## Protein abundance in Escherichia coli cells exposed to antibiotics, pooled across several drugs [1-267 of 535]

Escherichia coli cultures were challenged with a range of FDA-approved antibiotics, and whole-cell lysates were digested by suspension trapping and analysed by label-free mass spectrometry. The study aimed to find protein signatures that distinguish antibiotic modes of action. This page pools the cells from six of the drug conditions to show which proteins are most abundant overall.

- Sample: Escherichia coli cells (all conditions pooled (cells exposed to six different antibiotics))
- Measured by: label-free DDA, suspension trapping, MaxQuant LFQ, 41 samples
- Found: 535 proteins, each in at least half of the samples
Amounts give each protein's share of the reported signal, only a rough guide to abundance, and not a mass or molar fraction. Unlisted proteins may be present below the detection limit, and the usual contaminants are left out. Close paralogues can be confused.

Elongation factor Tu 2 (tufB/tufA): 8.3%; Chaperonin GroEL (groEL): 2.9%; Outer membrane protein A (ompA): 2.1%; Large ribosomal subunit protein uL11 (rplK): 2.1%; Large ribosomal subunit protein uL3 (rplC): 1.9%; Large ribosomal subunit protein bL12 (rplL): 1.9%; Small ribosomal subunit protein uS3 (rpsC): 1.9%; DNA-binding protein HU-alpha (hupA): 1.7%; Elongation factor G (fusA): 1.6%; Maltodextrin phosphorylase (malP): 1.5%; Large ribosomal subunit protein uL2 (rplB): 1.5%; Large ribosomal subunit protein uL10 (rplJ): 1.4%; Large ribosomal subunit protein uL6 (rplF): 1.4%; Dihydrolipoyllysine-residue acetyltransferase component of pyruvate dehydrogenase complex (aceF): 1.3%; Outer membrane porin C (ompC): 1.3%; Elongation factor Ts (tsf): 1.2%; Cold shock-like protein CspE (cspE): 1.2%; Glyceraldehyde-3-phosphate dehydrogenase A (gapA): 1.2%; Large ribosomal subunit protein uL15 (rplO): 1.1%; Small ribosomal subunit protein uS10 (rpsJ): 1.1%; Small ribosomal subunit protein uS4 (rpsD): 1.1%; Small ribosomal subunit protein uS7 (rpsG): 1.1%; Phosphoglycerate kinase (pgk): 1.1%; Large ribosomal subunit protein uL1 (rplA): 1.1%; Small ribosomal subunit protein bS1 (rpsA): 1%; Chaperone protein DnaK (dnaK): 1%.
Small ribosomal subunit protein uS2 (rpsB): 0.99%; Large ribosomal subunit protein uL14 (rplN): 0.96%; Pyruvate dehydrogenase E1 component (aceE): 0.93%; Large ribosomal subunit protein uL18 (rplR): 0.92%; Large ribosomal subunit protein bL9 (rplI): 0.89%; ATP synthase subunit alpha (atpA): 0.82%; DNA-directed RNA polymerase subunit beta (rpoB): 0.79%; Small ribosomal subunit protein uS9 (rpsI): 0.78%; Small ribosomal subunit protein bS6 (rpsF): 0.78%; Small ribosomal subunit protein uS19 (rpsS): 0.78%; Large ribosomal subunit protein uL4 (rplD): 0.77%; Trigger factor (tig): 0.76%; DNA-directed RNA polymerase subunit beta' (rpoC): 0.74%; Inosine-5'-monophosphate dehydrogenase (guaB): 0.73%; Large ribosomal subunit protein uL13 (rplM): 0.69%; Large ribosomal subunit protein bL20 (rplT): 0.68%; Small ribosomal subunit protein uS8 (rpsH): 0.66%; 6-phosphogluconate dehydrogenase, decarboxylating (gnd): 0.63%; Alkyl hydroperoxide reductase C (ahpC): 0.63%; Small ribosomal subunit protein bS20 (rpsT): 0.62%; ATP synthase subunit beta (atpD): 0.6%; GMP synthase [glutamine-hydrolyzing] (guaA): 0.59%; Cold shock-like protein CspC (cspC): 0.57%; Transaldolase B (talB): 0.52%; Formate acetyltransferase 1 (pflB): 0.47%; Inorganic pyrophosphatase (ppa): 0.46%.
DNA-directed RNA polymerase subunit alpha (rpoA): 0.46%; Isocitrate dehydrogenase [NADP] (icd): 0.45%; Small ribosomal subunit protein uS5 (rpsE): 0.45%; Enoyl-[acyl-carrier-protein] reductase [NADH] FabI (fabI): 0.44%; Large ribosomal subunit protein uL22 (rplV): 0.44%; Enolase (eno): 0.43%; Large ribosomal subunit protein bL17 (rplQ): 0.43%; Acyl carrier protein (acpP): 0.42%; Maltose/maltodextrin-binding periplasmic protein (malE): 0.42%; Dihydrolipoyl dehydrogenase (lpdA): 0.42%; Aconitate hydratase B (acnB): 0.42%; Large ribosomal subunit protein bL21 (rplU): 0.41%; Large ribosomal subunit protein uL5 (rplE): 0.41%; Large ribosomal subunit protein bL33 (rpmG): 0.4%; Dihydrolipoyllysine-residue succinyltransferase component of 2-oxoglutarate dehydrogenase complex (sucB): 0.39%; 3-oxoacyl-[acyl-carrier-protein] synthase 1 (fabB): 0.38%; Outer membrane protein X (ompX): 0.38%; Glycerol kinase (glpK): 0.36%; Large ribosomal subunit protein uL23 (rplW): 0.36%; Large ribosomal subunit protein bL19 (rplS): 0.36%; Co-chaperonin GroES (groES): 0.35%; Maltoporin (lamB): 0.35%; Small ribosomal subunit protein uS13 (rpsM): 0.35%; Small ribosomal subunit protein uS12 (rpsL): 0.34%; Fructose-bisphosphate aldolase class 2 (fbaA): 0.34%; Small ribosomal subunit protein uS11 (rpsK): 0.34%.
Large ribosomal subunit protein bL32 (rpmF): 0.33%; Small ribosomal subunit protein uS15 (rpsO): 0.33%; PTS system glucose-specific EIIA component (crr): 0.31%; Large ribosomal subunit protein uL24 (rplX): 0.3%; 3-hydroxydecanoyl-[acyl-carrier-protein] dehydratase (fabA): 0.3%; DNA-binding protein H-NS (hns): 0.3%; Thiol peroxidase (tpx): 0.3%; Polyribonucleotide nucleotidyltransferase (pnp): 0.3%; Ribosome-associated inhibitor A (raiA): 0.3%; Serine hydroxymethyltransferase (glyA): 0.28%; Uridine phosphorylase (udp): 0.27%; Superoxide dismutase [Mn] (sodA): 0.27%; Glutamine synthetase (glnA): 0.27%; Transketolase 1 (tktA): 0.26%; Succinate--CoA ligase [ADP-forming] subunit alpha (sucD): 0.26%; Lysine--tRNA ligase, heat inducible (lysU): 0.25%; Translation initiation factor IF-2 (infB): 0.24%; Aerobic glycerol-3-phosphate dehydrogenase (glpD): 0.24%; Phosphate acetyltransferase (pta): 0.24%; Malate dehydrogenase (mdh): 0.22%; Multidrug efflux pump subunit AcrA (acrA): 0.22%; Pyruvate kinase I (pykF): 0.22%; Large ribosomal subunit protein uL16 (rplP): 0.21%; DNA-binding protein HU-beta (hupB): 0.21%; Peptidoglycan-associated lipoprotein (pal): 0.21%; Maltose/maltodextrin import ATP-binding protein MalK (malK): 0.2%.
Large ribosomal subunit protein bL25 (rplY): 0.2%; Phosphoenolpyruvate-protein phosphotransferase (ptsI): 0.2%; Large ribosomal subunit protein bL27 (rpmA): 0.2%; Triosephosphate isomerase (tpiA): 0.2%; DNA-binding transcriptional dual regulator CRP (crp): 0.19%; Alanine--tRNA ligase (alaS): 0.19%; Succinate--CoA ligase [ADP-forming] subunit beta (sucC): 0.18%; Protein RecA (recA): 0.18%; ATP synthase subunit b (atpF): 0.18%; Cold shock protein CspA (cspA): 0.17%; Large ribosomal subunit protein uL29 (rpmC): 0.17%; GTP-binding protein TypA/BipA (typA): 0.17%; Small ribosomal subunit protein bS21 (rpsU): 0.17%; 3-oxoacyl-[acyl-carrier-protein] reductase FabG (fabG): 0.16%; Adenylosuccinate lyase (purB): 0.16%; Glucose-6-phosphate isomerase (pgi): 0.16%; Adenylate kinase (adk): 0.16%; Small ribosomal subunit protein bS16 (rpsP): 0.15%; Protein GrpE (grpE): 0.15%; 2-iminobutanoate/2-iminopropanoate deaminase (ridA): 0.14%; Biotin carboxylase (accC): 0.14%; Ribose import binding protein RbsB (rbsB): 0.14%; 4-alpha-glucanotransferase (malQ): 0.13%; Mannitol-1-phosphate 5-dehydrogenase (mtlD): 0.13%; 2-oxoglutarate dehydrogenase E1 component (sucA): 0.13%; Cysteine synthase A (cysK): 0.13%.
Macrodomain Ori protein (maoP): 0.13%; 2,3-bisphosphoglycerate-dependent phosphoglycerate mutase (gpmA): 0.13%; Large ribosomal subunit protein uL30 (rpmD): 0.13%; Thioredoxin 1 (trxA): 0.13%; ATP synthase gamma chain (atpG): 0.12%; 2,3,4,5-tetrahydropyridine-2,6-dicarboxylate N-succinyltransferase (dapD): 0.12%; Chaperone protein ClpB (clpB): 0.12%; Cell division protein FtsZ (ftsZ): 0.12%; Inner membrane lipoprotein DcrB (dcrB): 0.12%; Large ribosomal subunit protein bL31 (rpmE): 0.12%; Translation initiation factor IF-3 (infC): 0.12%; Large ribosomal subunit protein bL28 (rpmB): 0.12%; Methionine--tRNA ligase (metG): 0.12%; Phosphoenolpyruvate synthase (ppsA): 0.11%; Autonomous glycyl radical cofactor (grcA): 0.11%; Chaperone protein HtpG (htpG): 0.11%; Transcription termination factor Rho (rho): 0.11%; Bifunctional aldehyde-alcohol dehydrogenase AdhE (adhE): 0.11%; Cell shape-determining protein MreB (mreB): 0.1%; Ribosome-binding ATPase YchF (ychF): 0.1%; ATP-dependent 6-phosphofructokinase isozyme 1 (pfkA): 0.1%; Proline--tRNA ligase (proS): 0.1%; Ribosome-recycling factor (frr): 0.1%; CTP synthase (pyrG): 0.1%; Valine--tRNA ligase (valS): 0.1%; Small ribosomal subunit protein uS17 (rpsQ): 0.1%.
Isoleucine--tRNA ligase (ileS): 0.1%; Phosphocarrier protein HPr (ptsH): 0.099%; Energy-dependent translational throttle protein EttA (ettA): 0.098%; Glycine--tRNA ligase beta subunit (glyS): 0.098%; DNA gyrase subunit A (gyrA): 0.098%; Outer membrane protein assembly factor BamA (bamA): 0.098%; Transcription termination/antitermination protein NusG (nusG): 0.097%; Small ribosomal subunit protein bS18 (rpsR): 0.097%; ATP-dependent zinc metalloprotease FtsH (ftsH): 0.097%; Asparagine--tRNA ligase (asnS): 0.096%; Superoxide dismutase [Fe] (sodB): 0.096%; tRNA-2-methylthio-N(6)-dimethylallyladenosine synthase (miaB): 0.095%; FKBP-type 22 kDa peptidyl-prolyl cis-trans isomerase (fklB): 0.094%; Periplasmic serine endoprotease DegP (degP): 0.094%; Leucine--tRNA ligase (leuS): 0.094%; Phosphopentomutase (deoB): 0.093%; Large ribosomal subunit protein bL34 (rpmH): 0.093%; L-asparaginase 2 (ansB): 0.091%; Succinate dehydrogenase flavoprotein subunit (sdhA): 0.09%; Transcription termination/antitermination protein NusA (nusA): 0.089%; Ribose-5-phosphate isomerase A (rpiA): 0.088%; Agmatinase (speB): 0.088%; Ribose-phosphate pyrophosphokinase (prs): 0.088%; ADP-L-glycero-D-manno-heptose-6-epimerase (hldD): 0.088%; Carbonic anhydrase 2 (can): 0.086%; Cysteine desulfurase IscS (iscS): 0.085%.
Ribonucleoside-diphosphate reductase 1 subunit alpha (nrdA): 0.084%; Fumarate reductase flavoprotein subunit (frdA): 0.084%; Deoxyribose-phosphate aldolase (deoC): 0.084%; RNA-binding protein Hfq (hfq): 0.083%; Elongation factor P (efp): 0.079%; Nucleotide-binding protein YajQ (yajQ): 0.078%; Maltose operon periplasmic protein (malM): 0.078%; Acetyl-coenzyme A carboxylase carboxyl transferase subunit beta (accD): 0.078%; Glycine--tRNA ligase alpha subunit (glyQ): 0.077%; Phenylalanine--tRNA ligase beta subunit (pheT): 0.077%; ATP synthase subunit c (atpE): 0.075%; Adenylosuccinate synthetase (purA): 0.075%; Citrate synthase (gltA): 0.071%; ATP-dependent RNA helicase DeaD (deaD): 0.07%; Glutamate--tRNA ligase (gltX): 0.069%; D-alanyl-D-alanine carboxypeptidase DacA (dacA): 0.065%; Lon protease (lon): 0.065%; ATP-dependent protease ATPase subunit HslU (hslU): 0.063%; HTH-type transcriptional regulator GntR (gntR): 0.063%; Glutamine--tRNA ligase (glnS): 0.063%; Type II NADH:quinone oxidoreductase (ndh): 0.062%; Septum site-determining protein MinD (minD): 0.062%; 2-amino-3-ketobutyrate coenzyme A ligase (kbl): 0.059%; LPS-assembly protein LptD (lptD): 0.059%; 3-oxoacyl-[acyl-carrier-protein] synthase 2 (fabF): 0.059%; DNA gyrase subunit B (gyrB): 0.059%.
Glutamine--fructose-6-phosphate aminotransferase [isomerizing] (glmS): 0.058%; Major outer membrane lipoprotein Lpp (lpp): 0.058%; Aspartate aminotransferase (aspC): 0.058%; UDP-glucose 4-epimerase (galE): 0.057%; Nus factor SuhB (suhB): 0.057%; Fe/S biogenesis protein NfuA (nfuA): 0.057%; Membrane protein insertase YidC (yidC): 0.056%; Acetyl-coenzyme A carboxylase carboxyl transferase subunit alpha (accA): 0.056%; Bifunctional protein HldE (hldE): 0.056%; Modulator of FtsH protease HflK (hflK): 0.055%; Oxygen-insensitive NAD(P)H nitroreductase (nfsB): 0.055%; Acetate kinase (ackA): 0.055%; 2-dehydro-3-deoxyphosphooctonate aldolase (kdsA): 0.054%; Small ribosomal subunit protein uS14 (rpsN): 0.054%; KHG/KDPG aldolase (eda): 0.054%; PTS system glucose-specific EIICB component (ptsG): 0.054%; ATP-dependent Clp protease ATP-binding subunit ClpX (clpX): 0.053%; DNA-directed RNA polymerase subunit omega (rpoZ): 0.053%; Aspartate ammonia-lyase (aspA): 0.053%; Fructose-1,6-bisphosphatase class 1 (fbp): 0.052%; UTP--glucose-1-phosphate uridylyltransferase (galU): 0.052%; Cytochrome bo(3) ubiquinol oxidase subunit 2 (cyoA): 0.052%; Periplasmic oligopeptide-binding protein OppA (oppA): 0.052%; Phenylalanine--tRNA ligase alpha subunit (pheS): 0.052%; 2,3-bisphosphoglycerate-independent phosphoglycerate mutase (gpmI): 0.05%; Glucose-1-phosphate thymidylyltransferase 1 (rfbA): 0.05%.
Protein translocase subunit SecA (secA): 0.05%; Nucleoid-associated protein YbaB (ybaB): 0.049%; FKBP-type peptidyl-prolyl cis-trans isomerase FkpA (fkpA): 0.049%; Purine nucleoside phosphorylase DeoD-type (deoD): 0.048%; Cytosol non-specific dipeptidase (pepD): 0.047%; Thioredoxin reductase (trxB): 0.047%; Single-stranded DNA-binding protein (ssb): 0.046%; Aminopeptidase N (pepN): 0.045%; NADH-quinone oxidoreductase subunit G (nuoG): 0.045%; UDP-3-O-acyl-N-acetylglucosamine deacetylase (lpxC): 0.045%; Glucose-6-phosphate 1-dehydrogenase (zwf): 0.044%; Peptidyl-prolyl cis-trans isomerase B (ppiB): 0.043%; Lipoyl synthase (lipA): 0.043%; ATP synthase subunit delta (atpH): 0.043%; Elongation factor 4 (lepA): 0.042%; Integration host factor subunit beta (ihfB): 0.042%; Aspartate--ammonia ligase (asnA): 0.041%; Bifunctional protein GlmU (glmU): 0.041%; Protein YdgH (ydgH): 0.041%; Protein translocase subunit SecD (secD): 0.041%; Glutaredoxin 3 (grxC): 0.041%; Bifunctional protein PutA (putA): 0.041%; Outer membrane protein assembly factor BamD (bamD): 0.04%; Peptide chain release factor RF3 (prfC): 0.04%; Phosphoglucosamine mutase (glmM): 0.04%; Z-ring associated protein G (zapG): 0.039%.
FKBP-type peptidyl-prolyl cis-trans isomerase SlyD (slyD): 0.039%; Phosphoglucomutase (pgm): 0.039%; Formate dehydrogenase-O major subunit (fdoG): 0.039%; Peptidase B (pepB): 0.039%; 30S ribosome-binding factor (rbfA): 0.038%; tRNA-modifying protein YgfZ (ygfZ): 0.038%; Nucleoside diphosphate kinase (ndk): 0.037%.

The translation machinery dominates the top of the list: elongation factors Tu, G and Ts and dozens of ribosomal proteins rank highest, alongside the chaperones GroEL and DnaK and the major outer membrane proteins OmpA and OmpC. Glycolytic and central metabolic enzymes such as GapA, Pgk and the pyruvate dehydrogenase subunits are also prominent, as expected for growing bacteria. Values are each protein's share of the total measured intensity, not absolute amounts. Because several drugs are pooled, this reflects an average stressed proteome rather than any single treatment.